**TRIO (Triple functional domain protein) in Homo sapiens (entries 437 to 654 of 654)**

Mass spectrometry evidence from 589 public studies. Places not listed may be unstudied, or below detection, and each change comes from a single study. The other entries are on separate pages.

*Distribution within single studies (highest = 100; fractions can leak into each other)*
* SW1990 cells 100, HPAC cells 77, PANC-1 cells 67, MIA PaCa-2 cells 53, down to AsPC-1 cells 20
* PH5CH cells 100, SNU-387 cells 99, HLF cells 71, PH5CH-LTm cells 62, down to PLC/PRF/5 cells 8
* NLF cells 100, SH-SY5Y cells 33, NBL-S cells 32
* fractions of blood plasma: whole 100
* MDA-MB-231 cells mitochondria 100, MCF-12F cells mitochondria 70, T47D cells mitochondria 23
* fractions of MDA-MB-231 cells: blebbisomes 100, motile vesicles 88, small extracellular vesicles 49, large extracellular vesicles 47

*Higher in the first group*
* paraquat (100 µM, 24 h) vs untreated [primary human brain microvascular endothelial cells]: 2.5x (n=3)
* SARS-CoV-2 infection (24 h) vs mock [human Calu-3 cells]: 1.4x (n=3)
* day 43 vs day 0 of differentiation [human cerebral organoids derived from stem cells]: 1.3x (n=4)
* day 70 vs day 0 of differentiation [human cerebral organoids derived from stem cells]: 1.8x (n=4)
* day 120 vs day 0 of differentiation [human cerebral organoids derived from stem cells]: 1.6x (n=4)
* neurons vs neural progenitor cells [cortical neurons differentiated from human induced pluripotent stem cells vs neural progenitor cells differentiated from human induced pluripotent stem cells]: 8.1x (n=6)
* cortical organoids (IDMA medium) vs undifferentiated iPSCs [10-week cortical organoids differentiated from human induced pluripotent stem cells vs human induced pluripotent stem cells (UCLiOO017-A-1 line)]: 34x (n=3)
* cortical organoids (BrainPhys medium) vs undifferentiated iPSCs [10-week cortical organoids differentiated from human induced pluripotent stem cells vs human induced pluripotent stem cells (UCLiOO017-A-1 line)]: 35x (n=3)
* 14 days of differentiation (PBS) vs undifferentiated [human neural stem cells differentiated in culture for 14 days vs human neural stem cells in culture]: 2.2x (n=3)
* TGFB1 (10 ng/mL, 48 h) vs untreated [human HCCLM3 hepatocellular carcinoma cells]: 1.8x (n=3)
* HBO1 overexpression vs empty vector [human HEK293T cells]: quantified only in HBO1 overexpression (n=3)
* LYN knockout vs wild type [secreted proteins in serum-free conditioned medium of human HS-5 bone marrow stromal cells]: quantified only in LYN KO (n=3)
* Ngn2-induced neurons (18 days) vs hiPSCs [human hiPSC-derived Ngn2-induced neurons vs human hiPSCs]: 14x (n=2)
* day 2 vs day 0 of neuronal differentiation [H9 human embryonic stem cells differentiating into induced neurons by NGN2 induction]: 1.4x (n=2)
* day 4 vs day 0 of neuronal differentiation [H9 human embryonic stem cells differentiating into induced neurons by NGN2 induction]: 1.7x (n=2)
* day 6 vs day 0 of neuronal differentiation [H9 human embryonic stem cells differentiating into induced neurons by NGN2 induction]: 2.4x (n=2)
* day 8 vs day 0 of neuronal differentiation [H9 human embryonic stem cells differentiating into induced neurons by NGN2 induction]: 3.3x (n=2); this study has 2 more such comparisons
* 9 days of differentiation vs undifferentiated iPSCs [human iPSC-derived NGN2-induced glial-free excitatory neurons (igNeurons) differentiated from iPSCs]: 4.6x (n=3)
* day 40 neurons vs undifferentiated iPSCs [human iPSC-derived NGN2-induced glial-free excitatory neurons (igNeurons) differentiated from iPSCs]: 4.9x (n=3)
* day 7 of neuronal induction vs undifferentiated iPSCs [human iPSC-derived cells carrying doxycycline-inducible NGN2, cultured feeder-free]: 7.9x (n=3)
* day 14 of neuronal induction vs undifferentiated iPSCs [human iPSC-derived cells carrying doxycycline-inducible NGN2, cultured feeder-free]: 9.1x (n=3)
* TNFα and IL-1β stimulation (14 days) vs unstimulated [small extracellular vesicles from the supernatant of human iPSC-derived astrocytes]: 2.4x (n=5)
* day 60 vs day 5 of maturation, cTnC D65A mutant [human iPSC-derived cardiomyocytes]: 2.8x (n=3)
* iPSC-derived endothelial cells (day 21) vs undifferentiated iPSCs [human iPSC-derived endothelial cells vs human induced pluripotent stem cells]: 5.3x (n=3)
* day 17 of differentiation vs day 0 [human induced pluripotent stem cells differentiated into keratinocytes in culture]: 1.7x (n=5)
* day 3 of neuronal differentiation vs undifferentiated iPSCs [human KOLF2.1J iPSCs differentiated into neurons in culture]: 2x (n=5)
* day 7 of neuronal differentiation vs undifferentiated iPSCs [human KOLF2.1J iPSCs differentiated into neurons in culture]: 5.1x (n=5)
* day 10 of neuronal differentiation vs undifferentiated iPSCs [human KOLF2.1J iPSCs differentiated into neurons in culture]: 6.4x (n=5)
* day 14 of neuronal differentiation vs undifferentiated iPSCs [human KOLF2.1J iPSCs differentiated into neurons in culture]: 8.3x (n=5); this study has 2 more such comparisons
* day 5 vs day 0 of doxycycline-induced NGN3 differentiation [human NGN3-inducible iPSC-derived neurons (NGN3m line) differentiated in culture]: 2.2x (n=3)
* day 5 vs day 3 of doxycycline-induced NGN3 differentiation [human NGN3-inducible iPSC-derived neurons (NGN3m line) differentiated in culture]: 2.1x (n=3)
* day 15 of differentiation vs day 0, wild type [human LUHMES cells differentiated towards neurons in culture]: 3.8x (n=3)
* TGF-β1 (10 days) vs untreated [human MCF10A cells]: 1.6x (n=2)
* differentiation time point 10 vs time point 1 [human iPSC-derived patterned motor neurons]: 5.1x (n=2)
* PC3 prostate cancer cells vs benign RWPE-1 cells, both in MEM [human PC3 prostate cancer cells vs human RWPE-1 benign prostate epithelial cells]: 2.3x (n=3)
* ZNF217 knockout vs wild type [human RC-K8 lymphoma cell clones]: 1.4x (n=4)
* 48 h after enzymatic dissociation vs undissociated monolayer [human induced pluripotent stem cell-derived retinal pigment epithelium monolayers]: 1.5x (n=3)
* retinoic acid (7 days) vs vehicle [human SH-SY5Y neuroblastoma cells]: 1.8x (n=3)
* day 60 vs day 40 [intact dorsal forebrain-enriched telencephalic organoids grown from human H9 embryonic stem cells]: 1.3x (n=3)
* day 90 vs day 60 [intact dorsal forebrain-enriched telencephalic organoids grown from human H9 embryonic stem cells]: 1.3x (n=3)
* MVA infection (4 h) vs mock-infected (4 h) [PMA-differentiated human THP-1 macrophages]: 1.6x (n=2)
* MVA infection (12 h) vs mock-infected (12 h) [PMA-differentiated human THP-1 macrophages]: 1.5x (n=2)
* MVA infection with cytosine arabinoside (12 h) vs mock-infected (12 h) [PMA-differentiated human THP-1 macrophages]: 1.6x (n=2)
* prostratin vs untreated [human U1 promonocytic cells latently infected with HIV-1]: 1.3x (n=3)
* CPSF6 knockdown vs non-silencing control, both at 39 °C [human U-2 OS osteosarcoma cells]: 2x (n=4)

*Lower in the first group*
* EBV infection (2 days) vs uninfected [primary B cells isolated from human peripheral blood and cultured]: 1.4x (n=3)
* EBV infection (4 days) vs uninfected [primary B cells isolated from human peripheral blood and cultured]: 1.8x (n=3)
* EBV infection (7 days) vs uninfected [primary B cells isolated from human peripheral blood and cultured]: 2.1x (n=3)
* EBV infection (14 days) vs uninfected [primary B cells isolated from human peripheral blood and cultured]: 2.1x (n=3)
* EBV infection (28 days) vs uninfected [primary B cells isolated from human peripheral blood and cultured]: 1.8x (n=3)
* RS-35d (20 µM, 24 h) vs DMSO vehicle [human BxPC-3 pancreatic ductal adenocarcinoma cells]: 1.9x (n=3)
* omipalisib vs DMSO [CT5-3hTERT cancer-associated fibroblast spheroids]: 1.5x (n=3)
* Torin plus ATR inhibitor vs Torin alone [cultured human cells (FamB set)]: 1.4x (n=4)
* 5 µM FRB56 vs untreated [patient-derived GNS166 glioma stem cells cultured as adherent neural stem cell cultures]: 1.5x (n=4)
* NDUFS2 knockout vs wild type [human HEK293T cells]: 1.5x (n=3)
* HCMV infection (72 h) vs mock, in wild-type cells [human HFF-1 foreskin fibroblasts]: 1.9x (n=4)
* HCMV infection (72 h) vs mock, in ZAP knockout cells [human HFF-1 foreskin fibroblasts]: 1.7x (n=4)
* miR-940 overexpression vs control pre-miR transfection [human HT-1080 fibrosarcoma cells]: 1.6x (n=4)
* iPSC 201B7 vs parental dermal fibroblasts [human induced pluripotent stem cells 201B7 vs human dermal fibroblasts HDF1388 in culture]: 3.1x (n=3)
* day 4 of differentiation vs day 0 iPSCs [human Ff-I01 iPSCs differentiated into hepatocyte-like cells in 2D culture]: 1.5x (n=2)
* day 7 of differentiation vs day 0 iPSCs [human Ff-I01 iPSCs differentiated into hepatocyte-like cells in 2D culture]: 2.6x (n=3)
* day 9 of differentiation vs day 0 iPSCs [human Ff-I01 iPSCs differentiated into hepatocyte-like cells in 2D culture]: 1.7x (n=3)
* day 17 of differentiation vs day 0 iPSCs [human Ff-I01 iPSCs differentiated into hepatocyte-like cells in 2D culture]: 1.7x (n=2)
* chronic BRAF-inhibitor resistant vs parental, both DMSO-treated [human K029A melanoma cells]: 2.1x (n=3)
* day 2 vs day 0 of adipogenic induction, no inhibitor [human mesenchymal stem cells during induced adipogenic differentiation]: 1.8x (n=3)
* P3H1 siRNA vs control siRNA [human PANC-1 pancreatic cancer cells]: 1.6x (n=3)
* day 59 duct-like organoids vs day 13 pancreatic progenitors [pancreatic cells differentiated in vitro from human embryonic stem cell line HUES8]: 1.3x (n=3)
* 5 uM brequinar (24 h) vs DMSO [human PaTu-8988T pancreatic cancer cells]: 1.3x (n=3)
* day 3 vs day 0 of neuronal induction, 2D culture [human ReNcell neural stem cells differentiated into neurons]: 2.4x (n=2)
* day 8 vs day 0 of neuronal induction, 2D culture [human ReNcell neural stem cells differentiated into neurons]: 2.2x (n=2)
* day 18 vs day 0 of neuronal induction, 2D culture [human ReNcell neural stem cells differentiated into neurons]: 2.1x (n=2)
* day 3 vs day 0 of neuronal induction, 3D culture [human ReNcell neural stem cells differentiated into neurons]: 1.6x (n=2)
* palbociclib alone (enlarged) vs palbociclib plus Torin1 for 6 days [human RPE1 cells arrested in G1 with palbociclib]: 1.8x (n=3)
* enlarged cells vs contact-inhibited cells, both in palbociclib for 6 days [human RPE1 cells arrested in G1 with palbociclib]: 1.5x (n=3)
* CTCF degradation by IAA (24 h) vs untreated [human SEM B-cell acute lymphoblastic leukemia cells carrying an auxin-inducible degron on CTCF]: 1.5x (n=3)
* CTCF degradation by IAA (48 h) vs untreated [human SEM B-cell acute lymphoblastic leukemia cells carrying an auxin-inducible degron on CTCF]: 1.7x (n=3)
* retinoic acid then retinoic acid plus TPA in 10% FBS for 6 days vs undifferentiated [human SH-SY5Y neuroblastoma cells]: 1.6x (n=3)
* retinoic acid then retinoic acid plus TPA in 3% FBS for 6 days vs undifferentiated [human SH-SY5Y neuroblastoma cells]: 1.9x (n=3)
* differentiation for 10 days vs undifferentiated, wild type [human SH-SY5Y neuroblastoma cells]: 1.6x (n=3)
* MZ1-resistant vs parental [human SUM159 breast cancer cells]: 1.7x (n=4)
* 10 µM L41 (72 h) vs untreated [human U251 glioblastoma cells]: 1.5x (n=3)
* DYRK1A knockdown (doxycycline 72 h) vs same cells without doxycycline [human U251 glioblastoma cells carrying doxycycline-inducible shRNA]: 1.5x (n=3)
* H2O2 (60 min) vs untreated [chromatin fraction of human U2OS cells]: 1.7x (n=4)

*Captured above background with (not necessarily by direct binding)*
* PLK1-3HA pull-down vs control pull-down [anti-HA pull-downs from human cultured cells arrested in mitosis with nocodazole and treated with BI-2536]: quantified only in PLK1-3HA (n=6)
* EPHB6-BirA*-FLAG pull-down vs YFP-BirA*-FLAG control [streptavidin pull-downs from human Flp-In T-REx HEK293 cells expressing BirA* fusion proteins, treated with tetracycline and biotin]: quantified only in EPHB6 bait (n=3)
* anti-CCT3 IP vs mock IgG IP, nuclear fraction [pull-downs from the nuclear fraction of DSP-crosslinked human HEK293-F cells]: quantified only in nucleus CCT3 (n=4)
* BirA-KINDLIN3 vs wild type, both without added biotin [streptavidin pull-downs from human NB4 promyelocytic leukemia cells differentiated with ATRA for 7 days]: 2.8x (n=3)
* GFP-ZNF384 pull-down vs GFP-NLS alone [anti-GFP pull-downs from human U2OS Flp-In/T-Rex cells expressing GFP-tagged proteins]: quantified only in GFP-ZNF384 (n=3)

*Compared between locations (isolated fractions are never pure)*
* embryonal carcinoma cells vs foreskin fibroblasts [Homo sapiens]: quantified only in Fibroblasts (n=3)
* cancer-associated fibroblasts vs cancer cell lines [Homo sapiens]: 2x higher (n=3)
* cortical plate vs ventricular zone [microdissected layers of human developing neocortex]: 6.8x higher (n=4, technical repeats)
* embryonic stem cells vs foreskin fibroblasts [Homo sapiens]: quantified only in Fibroblasts (n=3)
* fibroblasts vs iPSCs [Homo sapiens]: 4.1x higher (n=3)
* foreskin fibroblasts vs H9 embryonic stem cells [Homo sapiens]: 2x higher (n=3)
* foreskin fibroblasts vs HS980 embryonic stem cells [Homo sapiens]: 2.1x higher (n=3)
* nuclear vs cytoplasmic fraction, mock-infected [Homo sapiens foreskin fibroblasts]: 2.6x lower (n=3)
* HepG2 cells vs PH5CH hepatocytes [Homo sapiens]: 4.1x lower (n=3)
* HLE cells vs PH5CH hepatocytes [Homo sapiens]: 1.7x lower (n=3)
* HUVECs vs iPSCs [Homo sapiens]: 6.1x higher (n=3)
* neurites vs somata, wild-type ZNF804A [Homo sapiens iPSC-derived cortical neurons]: 1.8x higher (n=5)
* CD44-negative GLAST-negative oligodendrocyte-like cells vs CD44-positive GLAST-positive astrocyte-like cells [sorted cells of the IDH1-mutant astrocytoma-derived line LGG275 after growth factor withdrawal]: 2.7x higher (n=3)
* MoVes vs small EVs [extracellular vesicles from human MDA-MB-231 breast cancer cells]: 1.9x higher (n=3)
* hSYN1::dTomato+ neurons vs SOX2::EGFP+ progenitors at day 120 [Homo sapiens]: 1.9x higher (n=3)
* extracellular vesicles vs whole cell lysate [Homo sapiens trophectoderm stem cells]: 6x higher (n=6)

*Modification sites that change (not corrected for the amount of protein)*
* S1258 phosphorylation (O75962): 10% serum (10 min) vs untreated [human BT-474 cells]: 1.8x lower (n=4)
* S1258 phosphorylation (O75962): 10% serum (10 min) vs untreated [human cardiac myocytes (HCM) in culture]: 1.6x lower (n=4)
* S1525 phosphorylation (O75962): brigatinib (2.5 µM, 24 h) vs untreated [human OVCAR-8 ovarian cancer cells]: 2.3x lower (n=3)
* S1627 phosphorylation (O75962): vvDD-IL2 vaccinia virus infection vs mock [human PANC-1 pancreatic carcinoma cells]: 1.7x higher (n=4)
* S1723 phosphorylation (O75962): brigatinib (2.5 µM, 1 h) vs untreated [human OVCAR-8 ovarian cancer cells]: 1.5x lower (n=3)
* S1723 phosphorylation (O75962): brigatinib (2.5 µM, 24 h) vs untreated [human OVCAR-8 ovarian cancer cells]: 1.8x lower (n=3)
* S1723 phosphorylation (O75962): additional 10% serum (10 min) vs untreated [human SU-DHL-4 cells]: 8.7x lower (n=4)
* S1724 phosphorylation (O75962): cisplatin for 24 h vs untreated, V5-CT45 cells [human OVCAR5 ovarian cancer cells]: 2.2x lower (n=4)
* S1724 phosphorylation (O75962): SCF (8 min) vs untreated [human skin-derived mast cells cultured from skin]: 1.5x higher (n=3)
* S1724 phosphorylation (O75962): SCF (30 min) vs untreated [human skin-derived mast cells cultured from skin]: 1.6x higher (n=3)
* S1724 phosphorylation (O75962): SCF (8 min) vs untreated [human skin-derived mast cells cultured from foreskin tissue]: 1.5x higher (n=3)
* S1724 phosphorylation (O75962): SCF (30 min) vs untreated [human skin-derived mast cells cultured from foreskin tissue]: 1.6x higher (n=3)
* S1779 phosphorylation (O75962): vvDD-IL2 vaccinia virus infection vs mock [human PANC-1 pancreatic carcinoma cells]: 1.3x lower (n=4)
* S1785 phosphorylation (O75962): vvDD-IL2 vaccinia virus infection vs mock [human PANC-1 pancreatic carcinoma cells]: 1.3x higher (n=4)
* S1785 and/or S1786 phosphorylation (O75962): okadaic acid vs untreated [human retinal pigment epithelial cells]: 1.7x higher (n=3)
* S1809 phosphorylation (O75962): brigatinib (2.5 µM, 24 h) vs untreated [human OVCAR-8 ovarian cancer cells]: 1.8x lower (n=3)
* S1809 phosphorylation (O75962): vvDD-IL2 vaccinia virus infection vs mock [human PANC-1 pancreatic carcinoma cells]: 1.3x lower (n=4)
* S1809 phosphorylation (O75962): DYRK1B-SFB overexpression (doxycycline, 36 h) vs DYRK1B control line [human RPE1 epithelial cells]: 1.9x higher (n=2)
* S1814 phosphorylation (O75962): vvDD-IL2 vaccinia virus infection vs mock [human PANC-1 pancreatic carcinoma cells]: 3.3x higher (n=4)
* S1840 phosphorylation (O75962): vvDD-IL2 vaccinia virus infection vs mock [human PANC-1 pancreatic carcinoma cells]: 3.7x higher (n=4)
* S1845 phosphorylation (O75962): vvDD-IL2 vaccinia virus infection vs mock [human PANC-1 pancreatic carcinoma cells]: 2.1x higher (n=4)
* S2208 phosphorylation (O75962): 30 min anti-IgM stimulation vs unstimulated, both with DMSO solvent [human BL-2 Burkitt lymphoma cells]: 1.9x higher (n=2)
* S2282 phosphorylation (O75962): 10% serum (10 min) vs untreated [human cardiac myocytes (HCM) in culture]: 65x higher (n=4)
* S2359 phosphorylation (O75962): 10% serum (10 min) vs untreated [human cardiac myocytes (HCM) in culture]: 1.7x lower (n=4)
* S2375 phosphorylation (O75962): 10% serum (10 min) vs untreated [human cardiac myocytes (HCM) in culture]: 3.9x higher (n=4)
* S2417 phosphorylation (O75962): MRTX1257 (24 h) vs DMSO [human NCI-H358 lung cancer cells]: 1.8x lower (n=4)
* S2417 phosphorylation (O75962): MRTX1257 (24 h) vs DMSO [human MIA PaCa-2 pancreatic cancer cells]: 1.8x lower (n=4)
* S2417 phosphorylation (O75962): cisplatin for 24 h vs untreated, V5-CT45 cells [human OVCAR5 ovarian cancer cells]: 2.5x lower (n=4)
* S2417 phosphorylation (O75962): USP7 inhibitor (4 h) vs untreated [human retinal pigment epithelial cells]: 1.4x higher (n=2)
* S2417 phosphorylation (O75962): 4 days vs 0 min of differentiation [human pluripotent stem cells differentiating into cerebral organoids]: 1.6x lower (n=4)
* S2417 phosphorylation (O75962): MRTX1257 (24 h) vs DMSO [human SW837 colorectal cancer cells]: 1.5x lower (n=4)
* S2429 phosphorylation (O75962): carboplatin vs untreated, control siRNA [human 59M ovarian cancer cells]: 1.7x lower (n=4)
* S2429 phosphorylation (O75962): 10% serum (10 min) vs untreated [human cardiac myocytes (HCM) in culture]: 1.5x lower (n=4)
* S2429 phosphorylation (O75962): USP7 inhibitor (4 h) vs untreated [human retinal pigment epithelial cells]: 1.4x lower (n=2)
* S2429 phosphorylation (O75962): okadaic acid vs untreated [human retinal pigment epithelial cells]: 1.3x lower (n=3)
* S2429 phosphorylation (O75962): DYRK1A(WT)-SFB overexpression vs parental [human RPE-1 retinal pigment epithelial cells]: 1.6x lower (n=4)
* S2429 phosphorylation (O75962): kinase-dead DYRK1A(K188R)-SFB vs wild-type DYRK1A-SFB overexpression [human RPE-1 retinal pigment epithelial cells]: 1.8x higher (n=4)
* S2429 phosphorylation (O75962): 10 µM L41 (72 h) vs untreated [human U251 glioblastoma cells]: 1.6x lower (n=4)
* S2440 phosphorylation (O75962): 10% serum (10 min) vs untreated [human cardiac myocytes (HCM) in culture]: 8.7x higher (n=4)
* S2440 phosphorylation (O75962): 10% serum (10 min) vs untreated [human ML-1 cells]: 49x higher (n=4)
* S2440 phosphorylation (O75962): cisplatin for 24 h vs untreated, V5 control cells [human OVCAR5 ovarian cancer cells]: quantified only in V5 untreated (n=4)
* S2440 phosphorylation (O75962): vvDD-IL2 vaccinia virus infection vs mock [human PANC-1 pancreatic carcinoma cells]: 2x lower (n=4)
* S2440 phosphorylation (O75962): okadaic acid vs untreated [human retinal pigment epithelial cells]: 3x higher (n=3)
* S2455 phosphorylation (O75962): 30 min anti-IgM stimulation vs unstimulated, both with DMSO solvent [human BL-2 Burkitt lymphoma cells]: 2x higher (n=2)
* S2455 phosphorylation (O75962): 10% serum (10 min) vs untreated [human BT-474 cells]: 1.9x higher (n=4)
* S2455 phosphorylation (O75962): 10% serum (10 min) vs untreated [human cardiac myocytes (HCM) in culture]: 2.1x higher (n=4)
* S2455 phosphorylation (O75962): 10% serum (10 min) vs untreated [human DLD-1 cells]: 4.5x higher (n=4)
* S2455 phosphorylation (O75962): 10% serum (10 min) vs untreated [human ML-1 cells]: 1.8x higher (n=4)
* S2455 phosphorylation (O75962): USP7 inhibitor (2 h) vs untreated [human retinal pigment epithelial cells]: 3.2x higher (n=3)
* S2455 phosphorylation (O75962): USP7 inhibitor (4 h) vs untreated [human retinal pigment epithelial cells]: 3.3x higher (n=2)
* S2455 phosphorylation (O75962): okadaic acid vs untreated [human retinal pigment epithelial cells]: 2x higher (n=3)
* S2455 phosphorylation (O75962): DYRK1B-SFB overexpression (doxycycline, 36 h) vs DYRK1B control line [human RPE1 epithelial cells]: 1.5x higher (n=2)
* S2455 phosphorylation (O75962): 2 µM rosiglitazone vs solvent control [differentiated human SGBS adipocytes at day 12]: 6x higher (n=4)
* S2455 phosphorylation (O75962): SCF (30 min) vs untreated [human skin-derived mast cells cultured from skin]: quantified only in SCF 30 min (n=3)
* S2455 phosphorylation (O75962): SCF (30 min) vs untreated [human skin-derived mast cells cultured from foreskin tissue]: quantified only in SCF 30 min (n=3)
* S2455 phosphorylation (O75962): 8 days vs 0 min of differentiation [human pluripotent stem cells differentiating into cerebral organoids]: 1.3x higher (n=4)
* S2455 phosphorylation (O75962): DYRK1A knockdown (doxycycline 72 h) vs same cells without doxycycline [human U251 glioblastoma cells carrying doxycycline-inducible shRNA]: 1.9x lower (n=4)
* S2455 phosphorylation (O75962): DYRK1A shRNA vs scramble control, both with doxycycline for 72 h [human U251 glioblastoma cells carrying doxycycline-inducible shRNA]: 2x lower (n=4)
* S2459 phosphorylation (O75962): 30 min anti-IgM stimulation vs unstimulated, both with DMSO solvent [human BL-2 Burkitt lymphoma cells]: 2.5x higher (n=2)
* S2459 phosphorylation (O75962): 10% serum (10 min) vs untreated [human BT-474 cells]: 1.9x higher (n=4)
* S2459 phosphorylation (O75962): 10% serum (10 min) vs untreated [human cardiac myocytes (HCM) in culture]: 2.1x higher (n=4)
* S2459 phosphorylation (O75962): 10% serum (10 min) vs untreated [human DLD-1 cells]: 4.5x higher (n=4)
* S2459 phosphorylation (O75962): 10% serum (10 min) vs untreated [human ML-1 cells]: 1.8x higher (n=4)
* S2459 phosphorylation (O75962): USP7 inhibitor (2 h) vs untreated [human retinal pigment epithelial cells]: 3.9x higher (n=3)
* S2459 phosphorylation (O75962): USP7 inhibitor (4 h) vs untreated [human retinal pigment epithelial cells]: 4x higher (n=2)
* S2459 phosphorylation (O75962): okadaic acid vs untreated [human retinal pigment epithelial cells]: 2.3x higher (n=3)
* S2459 phosphorylation (O75962): SCF (30 min) vs untreated [human skin-derived mast cells cultured from skin]: quantified only in SCF 30 min (n=3)
* S2459 phosphorylation (O75962): SCF (30 min) vs untreated [human skin-derived mast cells cultured from foreskin tissue]: quantified only in SCF 30 min (n=3)
* S2459 phosphorylation (O75962): DYRK1A shRNA vs scramble control, both with doxycycline for 48 h [human U251 glioblastoma cells carrying doxycycline-inducible shRNA]: 2x lower (n=4)
* S2459 phosphorylation (O75962): trametinib (1 µM, 2 h) vs DMSO [human WM239a melanoma cells stably expressing BRAF V600E]: 4.7x lower (n=4)
* S2476 phosphorylation (O75962): brigatinib (2.5 µM, 24 h) vs untreated [human OVCAR-8 ovarian cancer cells]: 1.3x lower (n=3)
* S2477 phosphorylation (O75962): 30 min anti-IgM stimulation vs unstimulated, both with DMSO solvent [human BL-2 Burkitt lymphoma cells]: 2x higher (n=2)
* S2477 phosphorylation (O75962): 10% serum (10 min) vs untreated [human BT-474 cells]: 3.9x higher (n=4)
* S2477 phosphorylation (O75962): 10% serum (10 min) vs untreated [human DLD-1 cells]: 14x higher (n=4)
* S2477 phosphorylation (O75962): 10% serum (10 min) vs untreated [human HaCaT cells]: 3.9x higher (n=4)
* S2477 phosphorylation (O75962): brigatinib (2.5 µM, 24 h) vs untreated [human OVCAR-8 ovarian cancer cells]: 1.3x lower (n=3)
* S2492 phosphorylation (O75962): 10% serum (10 min) vs untreated [human DLD-1 cells]: 5.2x higher (n=4)
* S2492 phosphorylation (O75962): MRTX1257 (24 h) vs DMSO [human NCI-H358 lung cancer cells]: 1.8x lower (n=4)
* S2492 phosphorylation (O75962): 10% serum (10 min) vs untreated [human HaCaT cells]: 17x higher (n=4)
* S2492 phosphorylation (O75962): 10% serum (10 min) vs untreated [human HepG2 cells]: 2.9x higher (n=4)
* S2492 phosphorylation (O75962): MRTX1257 (24 h) vs DMSO [human MIA PaCa-2 pancreatic cancer cells]: 1.4x lower (n=4)
* S2492 phosphorylation (O75962): 10% serum (10 min) vs untreated [human ML-1 cells]: 2.3x higher (n=4)
* S2492 phosphorylation (O75962): okadaic acid vs untreated [human retinal pigment epithelial cells]: 1.6x higher (n=3)
* S2499 phosphorylation (O75962): 10% serum (10 min) vs untreated [human HaCaT cells]: 19x lower (n=4)
* S2506 phosphorylation (O75962): okadaic acid vs untreated [human retinal pigment epithelial cells]: 3x higher (n=3)
* S2508 phosphorylation (O75962): 10% serum (10 min) vs untreated [human cardiac myocytes (HCM) in culture]: 2.1x lower (n=4)
* S2508 phosphorylation (O75962): 10% serum (10 min) vs untreated [human HaCaT cells]: 1.8x lower (n=4)
* S2508 phosphorylation (O75962): 10% serum (10 min) vs untreated [human HepG2 cells]: 2x lower (n=4)
* S2508 phosphorylation (O75962): 10% serum (10 min) vs untreated [human MIA PaCa-2 cells]: 2.9x lower (n=4)
* S2508 phosphorylation (O75962): 10% serum (10 min) vs untreated [human ML-1 cells]: 2.2x lower (n=4)
* S2508 phosphorylation (O75962): DYRK1A knockdown (doxycycline 72 h) vs same cells without doxycycline [human U251 glioblastoma cells carrying doxycycline-inducible shRNA]: 2.1x lower (n=4)
* S2508 phosphorylation (O75962): DYRK1A shRNA vs scramble control, both with doxycycline for 72 h [human U251 glioblastoma cells carrying doxycycline-inducible shRNA]: 2.1x lower (n=4)
* S2631 phosphorylation (O75962): 10% serum (10 min) vs untreated [human cardiac myocytes (HCM) in culture]: 2.6x higher (n=4)
* S2631 phosphorylation (O75962): 10% serum (10 min) vs untreated [human MIA PaCa-2 cells]: 1.8x higher (n=4)
* S2631 phosphorylation (O75962): 10% serum (10 min) vs untreated [human ML-1 cells]: 2.8x higher (n=4)
* S2631 phosphorylation (O75962): brigatinib (2.5 µM, 24 h) vs untreated [human OVCAR-8 ovarian cancer cells]: 2.5x lower (n=3)
* S2662 phosphorylation (O75962): CT45 siRNA vs control siRNA, carboplatin [human 59M ovarian cancer cells]: 3x lower (n=4)
* S2662 phosphorylation (O75962): brigatinib (2.5 µM, 1 h) vs untreated [human OVCAR-8 ovarian cancer cells]: 2.1x lower (n=3)
* S2662 phosphorylation (O75962): brigatinib (2.5 µM, 24 h) vs untreated [human OVCAR-8 ovarian cancer cells]: 2.8x lower (n=3)
* S2671 phosphorylation (O75962): 30 min anti-IgM stimulation vs unstimulated, both with DMSO solvent [human BL-2 Burkitt lymphoma cells]: 2.2x higher (n=2)
* S2671 phosphorylation (O75962): 10% serum (10 min) vs untreated [human BT-474 cells]: 3.2x lower (n=4)
* S2671 phosphorylation (O75962): VEGFA (5 min) vs untreated [human coronary artery endothelial cells in culture]: 2.1x higher (n=4)
* T2443 phosphorylation (O75962): 10% serum (10 min) vs untreated [human cardiac myocytes (HCM) in culture]: 81x lower (n=4)
* T2443 phosphorylation (O75962): USP7 inhibitor (2 h) vs untreated [human retinal pigment epithelial cells]: 1.6x higher (n=3)
* T2443 phosphorylation (O75962): USP7 inhibitor (4 h) vs untreated [human retinal pigment epithelial cells]: 1.6x higher (n=2)
* T2443 phosphorylation (O75962): okadaic acid vs untreated [human retinal pigment epithelial cells]: 5.1x higher (n=3)
* T2625 phosphorylation (O75962): 10% serum (10 min) vs untreated [human cardiac myocytes (HCM) in culture]: 2.9x lower (n=4)
* T2630 phosphorylation (O75962): brigatinib (2.5 µM, 24 h) vs untreated [human OVCAR-8 ovarian cancer cells]: 1.9x lower (n=3)